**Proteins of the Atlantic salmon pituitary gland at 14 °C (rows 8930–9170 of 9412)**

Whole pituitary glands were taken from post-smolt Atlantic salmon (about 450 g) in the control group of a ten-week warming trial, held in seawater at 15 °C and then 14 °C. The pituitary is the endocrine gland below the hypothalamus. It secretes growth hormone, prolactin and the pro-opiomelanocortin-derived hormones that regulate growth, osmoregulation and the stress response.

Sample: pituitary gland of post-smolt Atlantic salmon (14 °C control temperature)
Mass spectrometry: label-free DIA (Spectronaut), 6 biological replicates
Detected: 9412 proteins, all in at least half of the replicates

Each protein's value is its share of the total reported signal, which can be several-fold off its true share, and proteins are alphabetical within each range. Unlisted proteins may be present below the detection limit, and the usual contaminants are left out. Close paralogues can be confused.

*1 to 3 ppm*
Gene name	Protein name
adcy9	Adenylate cyclase type 9 isoform X1
adcyap1r1	Pituitary adenylate cyclase-activating polypeptide type I receptor isoform X1
adgrl2	Adhesion G protein-coupled receptor L2 isoform X1
arhgap32	Rho GTPase-activating protein 32 isoform X1
arid1b	AT-rich interactive domain-containing protein 1B isoform X1
ASCC2	Activating signal cointegrator 1 complex subunit 2
cbln2	Cerebellin-2
CC060	NADH dehydrogenase [ubiquinone] 1 alpha subcomplex assembly factor 3
ckap5	Cytoskeleton-associated protein 5
clcc1	Chloride channel CLIC-like protein 1
col14a1	Collagen alpha-1(XIV) chain isoform X1
COMD6	COMM domain-containing protein 6
COMT	Catechol O-methyltransferase
cssa03h7orf25	UPF0415 protein C7orf25 homolog
cssa14h5orf22	UPF0489 protein C5orf22 homolog
CXA1	Gap junction protein
diaph1	Protein diaphanous homolog 1 isoform X1
dnajc5b	DnaJ homolog subfamily C member 5B
fam63b	Ubiquitin carboxyl-terminal hydrolase
galnt5	Polypeptide N-acetylgalactosaminyltransferase
gatsl3	GATS-like protein 3
GOLM1	Golgi membrane protein 1
ints8	Integrator complex subunit 8 isoform X1
ksr2	non-specific serine/threonine protein kinase
LOC100380686	Tensin-2 isoform X1
LOC106560231	Ubiquitin carboxyl-terminal hydrolase 24-like isoform X1
LOC106560600	Rho guanine nucleotide exchange factor 18-like isoform X1
LOC106560668	Krueppel-like factor 8
LOC106560819	N-terminal EF-hand calcium-binding protein 2-like isoform X1
LOC106560854	RING finger and SPRY domain-containing protein 1-like
LOC106561275	Uncharacterized protein ces2b
LOC106561360	Protein C12orf4 homolog isoform X1
LOC106561567	Eukaryotic translation initiation factor 4 gamma 2-like
LOC106561917	Oxidoreductase HTATIP2-like
LOC106561969	FAS-associated death domain protein-like
LOC106562092	Nuclear factor of activated T-cells 5-like isoform X1
LOC106562098	Myotubularin-related protein 13-like isoform X1
LOC106562158	Soluble lamin-associated protein of 75 kDa-like isoform X1
LOC106563126	Niban-like protein 1
LOC106563577	Coiled-coil domain-containing protein 82-like
LOC106563705	Sodium/hydrogen exchanger
LOC106563774	Claudin
LOC106564669	ADP-ribosylation factor-binding protein GGA3-like isoform X1
LOC106564747	WAS/WASL-interacting protein family member 2-like
LOC106564838	Inositol polyphosphate 5-phosphatase K-like
LOC106565096	Phosphatidylinositol 4-phosphate 3-kinase C2 domain-containing subunit beta-like
LOC106565420	Adiponectin receptor protein 1-like
LOC106565569	RNA-binding protein 5-like isoform X1
LOC106565749	Inositol 1,4,5-trisphosphate receptor
LOC106566112	Vesicular inhibitory amino acid transporter
LOC106566194	SWI/SNF-related matrix-associated actin-dependent regulator of chromatin subfamily D member 1 isoform X1
LOC106566251	Stabilin-1-like
LOC106566275	RING-type E3 ubiquitin transferase
LOC106566649	Solute carrier family 12 member 5-like isoform X1
LOC106566758	Cat eye syndrome critical region protein 5-like
LOC106567121	Neurofilament heavy polypeptide-like isoform X1
LOC106567123	Tumor necrosis factor receptor superfamily member 5-like
LOC106568100	Homer protein homolog 1-like isoform X1
LOC106568272	Tricarboxylate transport protein, mitochondrial
LOC106568281	Phosphatidylinositol 4-kinase alpha-like
LOC106568303	Kinesin-like protein
LOC106568351	Protein prune homolog 2-like isoform X1
LOC106568715	Low-density lipoprotein receptor-related protein 8-like isoform X1
LOC106568736	Formin-binding protein 1-like isoform X1
LOC106568943	Homer protein homolog 3-like isoform X1
LOC106568988	Rho guanine nucleotide exchange factor 28-like
LOC106569045	25-hydroxycholesterol 7-alpha-hydroxylase
LOC106569121	RB1-inducible coiled-coil protein 1-like isoform X1
LOC106569257	Selenoprotein Pb-like
LOC106570344	non-specific serine/threonine protein kinase
LOC106570778	Protein FAM91A1-like
LOC106570962	Iron-sulfur cluster assembly 1 homolog, mitochondrial
LOC106571015	Sorting nexin-17
LOC106571192	Nuclear receptor-binding protein-like
LOC106571556	1-phosphatidylinositol 4,5-bisphosphate phosphodiesterase
LOC106571559	non-specific serine/threonine protein kinase
LOC106571636	BTB/POZ domain-containing protein 9
LOC106571929	Opioid growth factor receptor-like
LOC106572098	Uncharacterized protein si:dkey-32e6.3 isoform X1
LOC106572414	FERM domain-containing protein 4B-like isoform X1
LOC106572421	Synaptotagmin
LOC106572752	Copine-9-like isoform X1
LOC106573693	Zinc finger CCCH domain-containing protein 18-like isoform X1
LOC106573823	Caytaxin-like isoform X1
LOC106574246	Alsin-like isoform X1
LOC106574433	Inactive dipeptidyl peptidase 10-like isoform X1
LOC106574531	Unconventional myosin-X-like
LOC106574897	Phosphorylase b kinase regulatory subunit
LOC106574911	Multiple epidermal growth factor-like domains protein 8
LOC106575194	Phospholipase A2 inhibitor 31 kDa subunit-like
LOC106575567	Tensin-like isoform X1
LOC106576394	Anoctamin
LOC106576559	Protein piccolo-like
LOC106576653	Glutamate receptor-interacting protein 1-like
LOC106576771	Serine/threonine-protein kinase 32C-like isoform X1
LOC106576776	inositol-polyphosphate 5-phosphatase
LOC106577097	Heterogeneous nuclear ribonucleoprotein L-like isoform X1
LOC106577159	Uncharacterized protein
LOC106577303	Formin-2-like
LOC106577792	39S ribosomal protein L52, mitochondrial
LOC106577923	Phosphatidylinositol-3,5-bisphosphate 3-phosphatase
LOC106578459	Catenin delta-2-like
LOC106578868	Cerebellar degeneration-related protein 2-like
LOC106579509	Wiskott-Aldrich syndrome protein family member
LOC106579624	Importin-4-like isoform X1
LOC106579695	Leukocyte elastase inhibitor-like
LOC106580130	Formin-binding protein 1-like isoform X1
LOC106580205	Transcriptional repressor p66-beta-like isoform X1
LOC106581185	Dynactin subunit 3-like
LOC106581247	Unconventional myosin-XVIIIa-like isoform X1
LOC106581410	Protein NLRC3-like isoform X1
LOC106581656	Uncharacterized protein isoform X1
LOC106581691	HECT-type E3 ubiquitin transferase
LOC106581879	phosphatidylinositol-3,4-bisphosphate 4-phosphatase
LOC106582019	Guanine nucleotide exchange factor DBS-like isoform X1
LOC106582138	Synaptotagmin-like protein 5 isoform X1
LOC106582209	High-affinity choline transporter 1-like isoform X1
LOC106582264	Phosphodiesterase
LOC106582508	DnaJ homolog subfamily B member 6-like
LOC106583111	Cyclin-dependent kinase 18-like
LOC106583441	Protein bassoon-like isoform X1
LOC106583887	Protein dopey-1-like isoform X1
LOC106584035	Tyrosine-protein phosphatase auxilin isoform X1
LOC106585212	Neural proliferation differentiation and control protein 1-like
LOC106585218	Calmodulin-regulated spectrin-associated protein 1-B-like isoform X1
LOC106585250	Oxysterol-binding protein 2-like
LOC106585368	RING finger and CHY zinc finger domain-containing protein 1-like isoform X1
LOC106585543	GTPase-activating protein and VPS9 domain-containing protein 1-like isoform X1
LOC106585671	ARF GTPase-activating protein GIT2-like isoform X1
LOC106586272	Glypican-6-like isoform X1
LOC106586420	Sterol 26-hydroxylase, mitochondrial-like
LOC106586946	Ras-associated and pleckstrin homology domains-containing protein 1-like
LOC106587086	Tetraspanin
LOC106587382	Transcription factor 25-like
LOC106588814	Phosphoprotein associated with glycosphingolipid-enriched microdomains 1-like
LOC106590428	Actin-related protein 3B-like
LOC106590752	Nuclear factor 1 X-type-like
LOC106591035	Asc-type amino acid transporter 1-like
LOC106591640	28S ribosomal protein S29, mitochondrial-like
LOC106591902	Ras-associated and pleckstrin homology domains-containing protein 1-like
LOC106592024	Ras GTPase-activating protein 3-like
LOC106592113	Little elongation complex subunit 2-like
LOC106592812	Protein GPR108-like isoform X1
LOC106593278	Epidermal growth factor receptor kinase substrate 8-like protein 2
LOC106593439	Deoxynucleoside triphosphate triphosphohydrolase SAMHD1-like
LOC106593516	Dysferlin-like
LOC106594346	Bardet-Biedl syndrome 4 protein-like
LOC106594513	SH3 and multiple ankyrin repeat domains protein 1-like
LOC106594871	ATP-binding cassette sub-family B member 7, mitochondrial-like
LOC106595310	Isocitrate dehydrogenase
LOC106596082	Casein kinase I isoform delta-like
LOC106597789	Alpha-2-macroglobulin-like
LOC106599243	Testis-expressed sequence 2 protein-like
LOC106599575	5'-3' exoribonuclease 1
LOC106599673	Oxysterol-binding protein
LOC106599747	RanBP-type and C3HC4-type zinc finger-containing protein 1-like isoform X1
LOC106600051	CUGBP Elav-like family member 5 isoform X1
LOC106600127	Tensin-1-like
LOC106601024	Phosphoinositide phospholipase C
LOC106601042	Cytolysin RTX-A-like
LOC106601059	Dedicator of cytokinesis protein 7-like isoform X1
LOC106601224	ADP-ribosylation factor-binding protein GGA1-like
LOC106601343	Protein Daple-like
LOC106602440	Calmin-like
LOC106602527	Palmitoyltransferase
LOC106602680	Ankyrin repeat domain-containing protein 49-like
LOC106602731	guanylate cyclase
LOC106602845	Rap1 GTPase-activating protein 2-like isoform X1
LOC106603225	FERM domain-containing protein 6-like
LOC106603272	Deoxyribonuclease TATDN3 isoform X1
LOC106603536	Microtubule-associated protein 6 homolog isoform X1
LOC106604296	Cytoplasmic polyadenylation element-binding protein 4-like isoform X1
LOC106604828	Protocadherin alpha-4-like
LOC106604855	Fructose-bisphosphate aldolase
LOC106605238	Myelin-associated glycoprotein-like isoform X1
LOC106606547	SUN domain-containing protein 1-like isoform X1
LOC106606665	Parvalbumin
LOC106607413	Junction plakoglobin-like
LOC106607591	Wings apart-like protein homolog
LOC106607938	Nuclear receptor coactivator 7-like isoform X1
LOC106608146	Kelch repeat and BTB domain-containing protein 11-like
LOC106608429	Tripartite motif-containing protein 2-like
LOC106608759	Diamine acetyltransferase 2-like
LOC106609604	Leucine-rich repeat and guanylate kinase domain-containing protein-like
LOC106610138	Ena/VASP-like protein isoform X1
LOC106611405	DnaJ homolog subfamily C member 27-like
LOC106611703	Nuclear factor NF-kappa-B p105 subunit-like
LOC106611792	Ankyrin repeat domain-containing protein 13D-like isoform X1
LOC106612036	Calcium uptake protein 3, mitochondrial-like isoform X1
LOC106612181	Glutamate receptor
LOC106612413	Sodium/potassium-transporting ATPase subunit beta
LOC106612984	Sacsin-like isoform X1
LOC106613472	Ankyrin repeat domain-containing protein 24-like
LOC106613588	Sphingosine 1-phosphate receptor 1
LOC106613696	Ryanodine receptor 2-like
LOC106613735	Transcriptional repressor p66-alpha-like isoform X1
LOC106613872	receptor protein-tyrosine kinase
LTMD1	LETM1 domain-containing protein 1
MA6D1	MAP6 domain-containing protein 1
madd	MAP kinase-activating death domain protein
mapk8ip3	C-Jun-amino-terminal kinase-interacting protein 3 isoform X1
med4	Mediator of RNA polymerase II transcription subunit 4
MPV17	Mitochondrial inner membrane protein Mpv17
mt-co1	Cytochrome c oxidase subunit 1
nemf	Nuclear export mediator factor NEMF isoform X1
NXT2	NTF2-related export protein
oxr1	Oxidation resistance protein 1 isoform X1
pde4b	Phosphodiesterase
ppil2	RING-type E3 ubiquitin transferase
prdm10	PR domain zinc finger protein 10
PRVA	Parvalbumin
psd2	PH and SEC7 domain-containing protein 2 isoform X1
RB22A	Ras-related protein Rab-22A
RBM19	Probable RNA-binding protein 19
RM14	39S ribosomal protein L14, mitochondrial
rps6kc1	Ribosomal protein S6 kinase delta-1
rrp1b	Ribosomal RNA processing protein 1 homolog B isoform X1
RT63	Mitochondrial ribosomal protein 63
S27A2	Very long-chain acyl-CoA synthetase
sdr16c5	Epidermal retinol dehydrogenase 2
shtn1	Shootin-1
smpx	Small muscular protein
snx8	Sorting nexin-8 isoform X1
sorcs2	VPS10 domain-containing receptor SorCS2 isoform X1
sptbn4	Spectrin beta chain, non-erythrocytic 4 isoform X1
SRAC1	Protein SERAC1 isoform X1
ssfa2	Sperm-specific antigen 2 isoform X1
st8sia4	CMP-N-acetylneuraminate-poly-alpha-2, 8-sialyltransferase
stk4	non-specific serine/threonine protein kinase
syn3	Synapsin-3
tamm41	Phosphatidate cytidylyltransferase, mitochondrial
tcf4	Transcription factor 4 isoform X1
timm10b	Mitochondrial import inner membrane translocase subunit Tim10 B
ttc14	Tetratricopeptide repeat protein 14 isoform X1
tubgcp5	Gamma-tubulin complex component
UCK2	Uridine-cytidine kinase
wdfy3	WD repeat and FYVE domain-containing protein 3
wdr74	WD repeat-containing protein 74
wwox	WW domain-containing oxidoreductase
YK002	Fibronectin type-III domain-containing protein UNQ728/PRO1410 homolog
zbtb18	Zinc finger and BTB domain-containing protein 18 isoform X1